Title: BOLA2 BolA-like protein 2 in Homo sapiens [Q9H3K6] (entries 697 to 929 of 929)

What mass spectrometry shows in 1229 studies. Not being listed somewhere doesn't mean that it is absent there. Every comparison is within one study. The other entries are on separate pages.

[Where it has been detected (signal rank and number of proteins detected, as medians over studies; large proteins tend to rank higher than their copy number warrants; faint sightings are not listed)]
• brain organoids (Homo sapiens with Oropouche virus) — no. 3200 of 5200 (1 study)
• fibroblasts (Homo sapiens with human cytomegalovirus) — no. 3600 of 6600 (1 study)
• KBM-7 cells — no. 3900 of 7500 (1 study)
• iPSC-derived cardioids — no. 3000 of 4600 (1 study)
• RH36 cells — no. 2900 of 4300 (1 study)
• iPSC-derived neural cells — no. 4100 of 8300 (1 study)
• HFFF2 cells — no. 3700 of 6700 (1 study)
• carotid atherosclerotic plaque — no. 3000 of 4400 (1 study)
• MDA-MB-231-LM2 cells — no. 3400 of 5600 (1 study)
• MEL202 R625G-DEG cells — no. 4100 of 7900 (1 study)
• HFF-1 cells (Homo sapiens with Human betaherpesvirus 5) — no. 3300 of 5100 (1 study)
• giant cell tumor of bone cells — no. 4000 of 7000 (1 study)
• patient-derived tumoroids — no. 4000 of 6600 (1 study)
• LM2 cells — no. 4200 of 7100 (1 study)
• JJN-3 cells — no. 4600 of 8400 (1 study)
• stem cell-derived cerebral organoids — no. 3700 of 5600 (1 study)
• 1BR3-hTERT cells — no. 4500 of 7400 (1 study)
• NALM-6 cells — no. 4700 of 8100 (1 study)
• embryoid bodies — no. 4500 of 7200 (1 study)
• KYSE-270 cells — no. 4800 of 8300 (1 study)
• kidney tubular epithelial cells — no. 5300 of 9200 (1 study)
• iPSC-derived neuronal cells — no. 4900 of 7600 (1 study)
• kidney tubulointerstitium — no. 4700 of 6800 (1 study)
• fibroblasts (Homo sapiens with Murine respirovirus) — no. 4800 of 7300 (1 study)
• NCI-H929 cells — no. 5200 of 8500 (1 study)
• osteoblasts — no. 4800 of 7100 (1 study)
• iPSC-derived endothelial cells — no. 4700 of 6700 (1 study)
• D283 Med cells — no. 5800 of 9600 (1 study)
• urothelial cells (Homo sapiens with BK polyomavirus) — no. 5200 of 7500 (1 study)

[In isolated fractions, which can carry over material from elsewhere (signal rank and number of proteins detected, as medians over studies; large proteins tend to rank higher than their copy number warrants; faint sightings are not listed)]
• LS1034 cells, culture medium — no. 260 of 5700 (1 study)
• MCF-7 cells, culture medium — no. 84 of 580 (1 study)
• SW480 cells, culture medium — no. 370 of 5100 (1 study)
• stomach, ultrafiltrate below 10 kDa — no. 220 of 1700 (1 study)
• myeloma plasma cells, cell surface — no. 260 of 2000 (1 study)
• HEK293 cells, cytosol — no. 340 of 3500 (1 study)
• 16HBE14o- cells, microvesicles — no. 360 of 3800 (1 study)
• MDA-MB-231 cells, membranes — no. 410 of 4300 (1 study)
• Jurkat cells, extracellular vesicles — no. 450 of 4600 (1 study)
• MDA-MB-231 cells, cytosol — no. 460 of 4200 (1 study)
• HEK293F cells, cytosol — no. 390 of 2900 (1 study)
• NB-EBC1 cells, plasma membrane — no. 640 of 5000 (1 study)
• MIA PaCa-2 cells, soluble fraction — no. 410 of 2000 (1 study)
• MEG-01 cells, secretome — no. 450 of 2300 (1 study)
• 16HBE14o- cells, microvesicles (Homo sapiens with Mycobacteroides abscessus) — no. 630 of 4500 (1 study)
• naive pluripotent stem cells, chromatin — no. 730 of 5600 (1 study)
• pancreatic ductal adenocarcinoma cells, secretome — no. 560 of 3100 (1 study)
• neuroblastoma xenograft, plasma membrane — no. 670 of 4300 (1 study)
• KM12L4a cells, culture medium — no. 560 of 2700 (1 study)
• HEK293 cells, culture medium — no. 560 of 2500 (1 study)
• NLF cells, plasma membrane — no. 730 of 4300 (1 study)
• frontal cortex, sarkosyl-insoluble fraction — no. 520 of 2100 (1 study)
• NGP cells, plasma membrane — no. 880 of 5500 (1 study)
• seminal plasma, extracellular vesicles — no. 570 of 2200 (1 study)
• HEK293 cells, nucleoplasm — no. 700 of 3400 (1 study)
• NBL-S cells, plasma membrane — no. 840 of 4800 (1 study)
• HCT116 cells, cytoplasm — no. 690 of 3200 (1 study)
• iPSC-derived motor neurons, synaptosomes — no. 710 of 3300 (1 study)
• U937 cells, culture medium — no. 580 of 2100 (1 study)
• SK-N-BE(2)-C cells, plasma membrane — no. 890 of 4900 (1 study)
• LoVo cells, culture medium — no. 590 of 2100 (1 study)
• umbilical vein endothelial cells, mitochondria (Homo sapiens with Acinetobacter baumannii) — no. 650 of 2600 (1 study)
• Expi293F cells, extracellular vesicles — no. 720 of 2900 (1 study)
• C91/PL cells, virions (Homo sapiens with Human T-lymphotropic virus 1) — no. 620 of 2100 (1 study)
• SU-DHL-5 cells, chromatin — no. 790 of 3400 (1 study)
• apoptotic bodies, extracellular vesicles — no. 650 of 2200 (1 study)
• IMR-5 cells, plasma membrane — no. 930 of 4500 (1 study)
• SH-SY5Y cells, plasma membrane — no. 950 of 4600 (1 study)
• MIA PaCa-2 cells, culture medium — no. 720 of 2500 (1 study)
• iPSC-derived astrocytes, extracellular vesicles — no. 880 of 3600 (1 study)
• Kelly cells, plasma membrane — no. 840 of 3400 (1 study)
• PANC-1 cells, culture medium — no. 800 of 2800 (1 study)
• LAPC-4 cells, extracellular vesicles — no. 1100 of 5600 (1 study)
• hippocampus, lysis buffer extract — no. 1000 of 4300 (1 study)
• iPSC-derived astrocytes, extracellular vesicles (Homo sapiens with JC polyomavirus) — no. 980 of 3600 (1 study)
• SK-N-AS cells, plasma membrane — no. 1100 of 4400 (1 study)
• HEK293 cells, soluble fraction — no. 1100 of 4200 (1 study)
• HEK293F cells, cytoplasm — no. 1600 of 5700 (1 study)
• HEK293 cells, mitochondria — no. 1700 of 7000 (2 studies, 1600 to 1800)

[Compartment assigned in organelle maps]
• cytosol — U2OS cells, Flp-In 293 cells, HEK293 cells, THP-1 cells, HaCaT cells, CFBE41o- cells, A549 cells

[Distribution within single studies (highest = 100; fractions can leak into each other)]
• haematopoietic and lymphoid cancer cell lines 100, autonomic ganglia cancer cell lines 55, skin cancer cell lines 42, stomach cancer cell lines 39, down to biliary tract cancer cell lines 14
• HT-29 cells 100, induced pluripotent stem cells 39, RKO cells 29
• Caki-2 cells 100, ECRF24 cells 90, A-498 cells 65, Caki-1 cells 44, down to ACHN cells 40
• SKM-1 cells 100, UT-7 cells 95, PL-21 cells 94, U-937 cells 92, down to Kasumi-1 cells 26
• A375 cells 100, SK-MEL-1 cells 75, SK-MEL-3 cells 63, G-361 cells 55, down to RPMI-7951 cells 30
• TT cells 100, COR-L24 cells 25, SU.86.86 cells 25, KYSE-270 cells 10
• 2102Ep cells 100, embryonic stem cells 55, foreskin fibroblasts 30
• HEK293T cells 100, HCT116 cells 63, U2OS cells 52, RPE1 cells 42
• Hep3B cells 100, HLE cells 87, HLF cells 83, HuH-1 cells 73, down to SNU-387 cells 42
• SK-MEL-147 cells 100, Jurkat cells 80, SK-MEL-2 cells 78, MCF7 cells 75, down to BLM cells 37
• Panc 10.05 cells 100, SW1990 cells 74, AsPC-1 cells 54, PANC-1 cells 34, down to HPAC cells 12
• Hep3B cells 100, HLE cells 87, HLF cells 82, HuH-1 cells 73, down to PH5CM-LTb1 cells 37
• PANC-1 cells 100, PANC-1 and stellate cell co-culture 78, pancreatic stellate cells 29
• red blood cells 100, reticulocytes 63, bone marrow reticulocytes 33
• MOLM-16 cells 100, K562 cells 57, NOMO-1 cells 46
• BT-549 cells 100, MDA-MB-231 cells 45, MCF10A cells 42

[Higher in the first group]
• human A375 melanoma cells | gemcitabine (20 nM, 24 h) vs untreated | 1.7-fold (n=3)
• human A375 melanoma cells | vemurafenib (24 h) vs untreated | 1.5-fold (n=3)
• human A549 cells | PR8 virus with NS1 F103/M106 infection vs mock | 1.5-fold (n=6)
• surgically resected breast tissue from patients with triple-negative breast cancer | triple-negative breast tumor vs matched adjacent non-tumor tissue | 1.7-fold (n=9)
• human BT-549 breast cancer cells vs human MCF-10A breast epithelial cells | BT-549 triple-negative breast cancer cells vs non-tumorigenic MCF-10A cells | 2.4-fold (n=9)
• human Calu-3 cells | SARS-CoV-2 infection (24 h) vs mock | 2-fold (n=3)
• primary chronic lymphocytic leukemia B cells from peripheral blood of patients, cultured ex vivo | 96 h after BCR stimulation vs before stimulation | 1.6-fold (n=6)
• colon tissue of patients with metastatic colorectal cancer | primary colorectal carcinoma vs normal adjacent mucosa | 2.9-fold (n=4)
• colorectal adenocarcinoma tissue of colorectal cancer patients vs colonic mucosa of colorectal cancer patients | colorectal adenocarcinoma vs matched benign colonic mucosa | 1.5-fold (n=15)
• 10-week cortical organoids differentiated from human induced pluripotent stem cells vs human induced pluripotent stem cells (UCLiOO017-A-1 line) | cortical organoids (BrainPhys medium) vs undifferentiated iPSCs | 2.7-fold (n=3)
• esophageal biopsies from humans | Barrett's esophagus vs normal esophagus | 1.8-fold (n=5)
• laser-microdissected epithelial cells from human fallopian tube lesions and high-grade serous carcinoma | invasive carcinoma vs FOXJ1-negative epithelium | 2-fold (n=6)
• human HAP1 cells | IFNα2a vs untreated, in USP18 knockout | 1.9-fold (n=3)
• human HEK293 wild-type cells | hypoxia (1% O2, 1 week) vs normoxia (21% O2) | 1.5-fold (n=3)
• extracellular vesicles from human HEK-293T cells | TSPAN2 overexpression vs CD63 overexpression | 1.6-fold (n=3)
• immature hepatocytes (day 16 of differentiation) derived from human embryonic stem cells | HNF4A DNA-binding domain deletion vs wild type, at day 16 | 2-fold (n=4)
• human HT29 colorectal cancer cells | PHD2 and GSTP1 double knockout vs control | 1.6-fold (n=3)
• human HT-29 colorectal adenocarcinoma cells | 25 µM mitragynine (24 h) vs DMSO vehicle | 1.6-fold (n=5)
• human Huh7 hepatoma cells | SARS-CoV infection (48 h) vs mock | 1.4-fold (n=3)
• human imBMEP-A immortalized bone marrow erythroid progenitor cells | day 7 vs day 0 of differentiation | 1.8-fold (n=8)
• human K029A melanoma cells | chronic BRAF-inhibitor resistant vs parental, both DMSO-treated | 1.6-fold (n=3)
• adjacent non-tumour kidney tissue from patients with chromophobe renal cell carcinoma | chromophobe renal cell carcinoma tumour vs adjacent healthy kidney tissue | 3.1-fold (n=10)
• RNA-crosslinked protein interphase (OOPS) from human KU812 cells | RUNX1 depletion vs control | 1.5-fold (n=3)
• liver tissue from patients with hepatocellular carcinoma | hepatocellular carcinoma tumor vs adjacent non-tumor tissue | 3.4-fold (n=124)
• liver tissue of hepatocellular carcinoma patients | hepatocellular carcinoma tumor vs matched adjacent non-tumor tissue | 2.3-fold (n=8)
• liver tissue of patients with metastatic colorectal cancer vs colon tissue of patients with metastatic colorectal cancer | liver metastasis vs normal adjacent colon mucosa | 3-fold (n=4)
• formalin-fixed paraffin-embedded liver tissue from patients with hepatocellular carcinoma | lymphocyte-rich hepatocellular carcinoma vs adjacent normal tissue | 3.4-fold (n=13)
• immune cell-depleted cell pellets (tumor, hepatocyte and stromal cells) from liver tissue of patients with hepatocellular carcinoma | hepatocellular carcinoma tumor vs adjacent non-tumorous liver | 1.6-fold (n=29)
• lung tissue of non-small cell lung cancer patients | lung tumor vs normal tumor-adjacent tissue | 1.6-fold (n=25)
• WHO grade I meningioma tumour tissue from patients | formalin-fixed paraffin-embedded vs fresh frozen preservation | 2.3-fold (n=8)
• mitochondria isolated from human MOLM-13 Cas9-expressing leukemia cells | COX4I1 sgRNA vs control sgRNA | 1.4-fold (n=3)
• formalin-fixed paraffin-embedded pancreas tissue from people | acinar cell carcinoma vs normal | 1.5-fold (n=9)
• formalin-fixed paraffin-embedded pancreas tissue from people | pancreatoblastoma vs normal | 1.9-fold (n=9)
• formalin-fixed paraffin-embedded pancreas tissue from people | pancreatic ductal adenocarcinoma vs normal | 2.1-fold (n=9)
• conditioned medium of human pancreatic stellate cells | crenolanib vs PDGFB | 1.6-fold (n=3)
• single human PC3 prostate cancer cells | cisplatin-induced drug-resistant cells vs parental | 2.3-fold (n=72)
• laser-microdissected cells from formalin-fixed prostate tissue of a patient with signet ring cell carcinoma | signet ring carcinoma cells vs non-cancerous epithelial cells | 4-fold (n=3)
• human induced pluripotent stem cell-derived retinal pigment epithelium monolayers | 48 h after enzymatic dissociation vs undissociated monolayer | 1.4-fold (n=3)
• human SH-SY5Y neuroblastoma cells | differentiation for 10 days vs undifferentiated, wild type | 1.6-fold (n=3)
• human SKBR3 cells | 10-fold excess cysteine vs complete medium (24 h) | 1.5-fold (n=3)
• sonicate fluid from arthroplasty components removed at revision surgery from people | periprosthetic joint infection vs non-infectious arthroplasty failure | 2.3-fold (n=24)
• tissue-engineered human veins | reconditioning with whole blood vs decellularized | 2.3-fold (n=15)
• human WERI-RB1 retinoblastoma cells | etoposide-resistant WERI-ETOR vs parental WERI-RB1 | 1.5-fold (n=5)

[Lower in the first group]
• extracellular vesicles isolated from human amniotic fluid | term vs second trimester gestation | 2.4-fold (n=6)
• human ASC/TERT1 adipose-derived mesenchymal stem cells carrying an empty vector | osteogenic induction for 14 days vs growth medium (day 0), mock control cells | 2.5-fold (n=3)
• human ASC/TERT1 adipose-derived mesenchymal stem cells carrying a control shRNA vector | osteogenic induction for 14 days vs growth medium (day 0), control shRNA cells | 2.9-fold (n=3)
• human bone marrow reticulocytes vs human circulating reticulocytes isolated from peripheral blood | bone marrow (immature) reticulocytes vs circulating reticulocytes | 2-fold (n=4)
• human Caki-1 clear cell renal carcinoma cells | ERRα shRNA knockdown vs control shRNA | 1.7-fold (n=3)
• human cerebral organoids derived from stem cells | day 25 vs day 0 of differentiation | 1.5-fold (n=4)
• human cerebral organoids derived from stem cells | day 43 vs day 0 of differentiation | 1.5-fold (n=4)
• human cerebral organoids derived from stem cells | day 70 vs day 0 of differentiation | 1.4-fold (n=4)
• human cerebral organoids derived from stem cells | day 120 vs day 0 of differentiation | 1.3-fold (n=4)
• human CHLA-10 Ewing sarcoma cells with doxycycline-inducible EWSR1-FLI1 shRNA | doxycycline-induced EWSR1-FLI1 knockdown vs untreated | 1.6-fold (n=3)
• cultured human cells | STM METTL3 inhibitor vs DMSO | 1.4-fold (n=4)
• human neocortex-derived neuroepithelial stem cell cultures | 60 days of differentiation vs undifferentiated stem cells | 5-fold (n=3)
• human neocortex-derived neuroepithelial stem cell cultures | 90 days of differentiation vs undifferentiated stem cells | 2.6-fold (n=3)
• human neocortex-derived neuroepithelial stem cell cultures | 120 days of differentiation vs undifferentiated stem cells | 2.4-fold (n=2)
• human EW-22 Ewing sarcoma cells with doxycycline-inducible EWSR1-FLI1 shRNA | doxycycline-induced EWSR1-FLI1 knockdown vs untreated | 1.7-fold (n=3)
• human HEK293 cells | MRPS27 knockout vs wild type | 2.4-fold (n=4)
• human HEK293 cells | ATP5F1B knockout vs wild type | 1.5-fold (n=3)
• human HEK293T cells | chronic heat stress 39 °C for 4 days vs 37 °C, wild type | 1.5-fold (n=3)
• human HEK293T cells | MG132 vs DMSO in cysteine-free medium | 1.9-fold (n=4)
• human induced pluripotent stem cells undergoing hepatogenic differentiation | day 12 of hepatogenic differentiation vs day 0 undifferentiated | 1.5-fold (n=4)
• human induced pluripotent stem cells undergoing hepatogenic differentiation | day 12 of HC3X differentiation vs day 0 undifferentiated | 1.6-fold (n=4)
• human HFFF-TERT fibroblasts | MG132 (from 2 h after infection) vs no MG132, in vaccinia virus infection at 12 h | 1.3-fold (n=3)
• immortalized human gingival keratinocyte HGEK-16 cells | HK83 Δtle5 Δglh vs wild-type HK83, both with A. actinomycetemcomitans JP2 | 1.6-fold (n=6)
• induced hepatocytes differentiated from human iPSCs in culture vs human induced pluripotent stem cells | induced hepatocytes vs iPSCs, both control | 1.9-fold (n=5)
• human hiPSC-derived Ngn2-induced neurons vs human hiPSCs | Ngn2-induced neurons (18 days) vs hiPSCs | 3.9-fold (n=2)
• H9 human embryonic stem cells differentiating into induced neurons by NGN2 induction | day 2 vs day 0 of neuronal differentiation | 1.3-fold (n=2)
• H9 human embryonic stem cells differentiating into induced neurons by NGN2 induction | day 4 vs day 0 of neuronal differentiation | 1.6-fold (n=2)
• H9 human embryonic stem cells differentiating into induced neurons by NGN2 induction | day 6 vs day 0 of neuronal differentiation | 1.8-fold (n=2)
• H9 human embryonic stem cells differentiating into induced neurons by NGN2 induction | day 8 vs day 0 of neuronal differentiation | 2.3-fold (n=2); this study has 2 more such comparisons
• human iPSC-derived cells carrying doxycycline-inducible NGN2, cultured feeder-free | day 14 of neuronal induction vs undifferentiated iPSCs | 1.6-fold (n=3)
• human iPSC-derived cardiomyocytes | day 60 vs day 5 of maturation, cTnC D65A mutant | 4.2-fold (n=3)
• human KOLF2.1J iPSCs differentiated into neurons in culture | day 3 of neuronal differentiation vs undifferentiated iPSCs | 1.8-fold (n=5)
• human KOLF2.1J iPSCs differentiated into neurons in culture | day 7 of neuronal differentiation vs undifferentiated iPSCs | 1.7-fold (n=5)
• human NGN3-inducible iPSC-derived neurons (NGN3m line) differentiated in culture | day 5 vs day 0 of doxycycline-induced NGN3 differentiation | 1.8-fold (n=3)
• human NGN3-inducible iPSC-derived neurons (NGN3m line) differentiated in culture | day 5 vs day 3 of doxycycline-induced NGN3 differentiation | 1.7-fold (n=3)
• human Ff-I01 iPSCs differentiated into hepatocyte-like cells in 2D culture | day 7 of differentiation vs day 0 iPSCs | 2.3-fold (n=3)
• human Ff-I01 iPSCs differentiated into hepatocyte-like cells in 2D culture | day 9 of differentiation vs day 0 iPSCs | 2.3-fold (n=3)
• human Ff-I01 iPSCs differentiated into hepatocyte-like cells in 2D culture | day 11 of differentiation vs day 0 iPSCs | 2.6-fold (n=3)
• human Ff-I01 iPSCs differentiated into hepatocyte-like cells in 2D culture | day 13 of differentiation vs day 0 iPSCs | 2.7-fold (n=3); this study has 2 more such comparisons
• human LM3 hepatocellular carcinoma cells | MALAT1 knockdown vs negative control | 1.6-fold (n=3)
• human MCF-7 breast cancer cells FACS-sorted from 3D spheroids | co-culture with neural progenitor cells vs spheroids alone | 2.6-fold (n=4)
• human MHH-ES-1 Ewing sarcoma cells with doxycycline-inducible EWSR1-FLI1 shRNA | doxycycline-induced EWSR1-FLI1 knockdown vs untreated | 1.7-fold (n=3)
• mitochondria isolated from COX4I1-knockout human MOLM-13 leukemia cells | wild-type COX4I1 cDNA vs empty vector | 1.3-fold (n=3)
• neural progenitor cells differentiated from human induced pluripotent stem cells vs human induced pluripotent stem cells | neural progenitor cells vs pluripotent stem cells | 1.6-fold (n=6)
• human PANC-1 pancreatic cancer cells | PRLX-93936 (500 nM, 10 h) vs DMSO | 1.6-fold (n=3)
• human PaTu-8902 pancreatic cancer cells | 500 nM brequinar (7 days) vs DMSO | 1.4-fold (n=3)
• human ReNcell neural stem cells differentiated into neurons | day 8 vs day 0 of neuronal induction, 2D culture | 1.4-fold (n=2)
• human ReNcell neural stem cells differentiated into neurons | day 8 vs day 0 of neuronal induction, 3D culture | 1.4-fold (n=2)
• human ReNcell neural stem cells differentiated into neurons | day 18 vs day 0 of neuronal induction, 3D culture | 1.4-fold (n=2)
• human SH-SY5Y neuroblastoma cells | retinoic acid in 10% FBS for 6 days vs undifferentiated | 1.6-fold (n=3)
• human SH-SY5Y neuroblastoma cells | retinoic acid then retinoic acid plus TPA in 10% FBS for 6 days vs undifferentiated | 1.6-fold (n=3)
• human pluripotent stem cells differentiating into cerebral organoids | 8 days vs 0 min of differentiation | 1.4-fold (n=4)
• patient-derived SU-DIPGXIII diffuse midline glioma cells | FB23-2 (8 µM, 24 h) vs DMSO | 1.6-fold (n=3)
• human naive pluripotent stem cells differentiated in 2D culture toward trophectoderm | 2% DMSO vs N2B27 medium without DMSO | 2.2-fold

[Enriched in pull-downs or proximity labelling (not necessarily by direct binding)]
• anti-FLAG pull-downs from human AC16 cardiomyocytes | FLAG-PLIN5 pull-down vs FLAG-β-Gal pull-down | quantified only in PLIN5 wt IP (n=3)
• anti-FLAG pull-downs from human AC16 cardiomyocytes | FLAG-PLIN5(Δ461-463) pull-down vs FLAG-β-Gal pull-down | quantified only in PLIN5 Δ461-463 IP (n=3)
• GFP pull-downs from human cells | full-length MKLP2-GFP pull-down vs GFP alone | quantified only in MKLP2 full-length (n=3)
• co-immunoprecipitates from transfected human cells | IL-12alpha co-IP vs empty vector, both UV-irradiated | 4.9-fold (n=3)
• co-immunoprecipitates from transfected human cells | IL-23alpha co-IP vs empty vector, both UV-irradiated | 5.1-fold (n=3)
• streptavidin pull-downs of biotinylated proteins from human cells expressing APEX constructs | APEX-KCNK3 pull-down vs YFP or empty-vector control | quantified only in APEX-KCNK3 (n=3)
• streptavidin pull-downs of BioID-labelled proteins from human Flp-In T-REx 293 cells | UXT BioID vs EGFP BioID, with FBS | 2.8-fold (n=3)
• streptavidin pull-downs of BioID-labelled proteins from human Flp-In T-REx 293 cells | UXT BioID vs EGFP BioID, starvation | 3.5-fold (n=3)
• BioID proximity-labeling pull-downs from human Flp-In T-REx 293 cells | BirA-ADAR1 p110 vs BirA-GFP, both poly(I:C) treated | quantified only in p110 poly(I:C) (n=3)
• streptavidin pull-downs from human HCT116 cells | RPN11-tag pull-down vs untagged wild-type control, both crosslinked | 2.5-fold (n=2)
• Strep-Tactin pull-downs from human HEK293 Flp-In T-REx cells stably expressing Strep-HA tagged bait proteins | PP1alpha pull-down vs GFP alone | quantified only in PP1alpha bait (n=3)
• streptavidin pull-downs of probe-labeled proteins from HEK293 cell lysate | 10 µM P4:30 probe vs DMSO without probe | 2.2-fold (n=4, technical repeats)
• anti-Flag pull-downs from human HEK293T cells | Flag-p62 pull-down vs empty vector pull-down | 9.9-fold (n=3)
• Strep-Tactin pull-downs from human HEK293T cells | AKAP2 pull-down vs empty vector pull-down | quantified only in AKAP2 bait (n=3)
• streptavidin pull-downs of biotinylated proteins from live human HEK293T cells expressing APEX2 constructs | APEX2-lamin A fusion vs free APEX2 | 2-fold (n=4)
• streptavidin pull-downs of biotinylated proteins from human HEK293 T-REx cells expressing miniTurboID-V5 | PRICKLE2 miniTurboID vs miniTurboID alone | 3-fold (n=5)
• streptavidin bead pull-downs from lysate of human INA-6 myeloma cells | probe BG138 pull-down vs control beads | 2-fold (n=3)
• streptavidin pull-downs of biotin-phenol labelled proteins from human MDA-MB-231 SRC Y530F cells expressing doxycycline-induced APEX2 fusions | APEX2-FLAG-cortactin vs APEX2-FLAG alone, both with PP2 | quantified only in Cortactin + PP2 (n=3)
• pull-downs from a mixed lysate of human Jurkat, MCF-7, MV4-11 and SK-N-BE2 cells | DDR1 pY484 phosphopeptide pull-down vs blocked beads | 2.5-fold (n=14, technical repeats)
• streptavidin-type (NeutrAvidin) enrichment of probe-labelled proteins from human SJSA-1 cells | OB-b3 probe vs parent compound OB-b alone | quantified only in probe (n=4)
• anti-GFP pull-downs from human U2OS cells | GFP-VPS4a pull-down vs GFP control pull-down | 2.8-fold (n=3)
• streptavidin pull-downs from human U87MG glioma cells | surface-biotinylated capture vs control capture, hypoxia | 8.3-fold (n=3)
• streptavidin pull-downs from human U87MG glioma cells | endocytosed biotinylated capture vs control capture, normoxia | 2.6-fold (n=3)
• streptavidin pull-downs from human U87MG glioma cells | endocytosed biotinylated capture vs control capture, hypoxia | 5.9-fold (n=3)
• streptavidin pull-downs of biotin-phenol-labeled proteins from human UW228 medulloblastoma cells expressing FRS2 fusions | FRS2-APEX2 pull-down vs FRS2-mNeonGreen no-APEX control, in serum-free medium | 3.5-fold (n=3)

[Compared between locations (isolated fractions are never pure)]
• Homo sapiens | embryonal carcinoma cells vs foreskin fibroblasts | 3.6-fold higher (n=3)
• Homo sapiens cultured cells | nucleus vs cytoplasm in mock-infected cells | 5-fold lower (n=4)
• Homo sapiens | embryonic stem cells vs foreskin fibroblasts | 1.9-fold higher (n=3)
• Homo sapiens HEK293F cells | nuclear fraction vs cytoplasmic fraction | 2.9-fold lower (n=4)
• Homo sapiens | HepG2 cells vs PH5CH hepatocytes | 1.6-fold higher (n=3)
• Homo sapiens | HLE cells vs PH5CH hepatocytes | 2-fold higher (n=3)
• Homo sapiens | HT-29 cells vs iPSCs | 2.6-fold higher (n=3)
• Homo sapiens | Huh-7 Lunet hepatoma cells vs HEK293 cells | 1.8-fold lower (n=4)
• Homo sapiens | hiPS cells vs HEK293 cells, both carrying inducible KRAB-dCas9 | 2.1-fold lower (n=3)
• Homo sapiens | liver sinusoidal endothelial cells vs hepatocytes | 7.6-fold higher (n=3)
• Homo sapiens | MCF-7 vs HEK293 cells | 1.6-fold higher (n=3)
• Homo sapiens | hSYN1::dTomato+ neurons vs SOX2::EGFP+ progenitors at day 40 | 1.5-fold higher (n=3)
• human SW480 colorectal cancer cells | small extracellular vesicles vs cell lysate | 1.6-fold lower (n=3)
• human SW480 colorectal cancer cells | large extracellular vesicles vs cell lysate | 1.5-fold lower (n=3)
• human SW480 colorectal cancer cells | small membrane-bound remnants vs cell lysate | 2-fold lower (n=3)
• laser-microdissected formalin-fixed post-mortem human brain tissue | white matter vs cortex in control brain | 2.2-fold higher (n=3)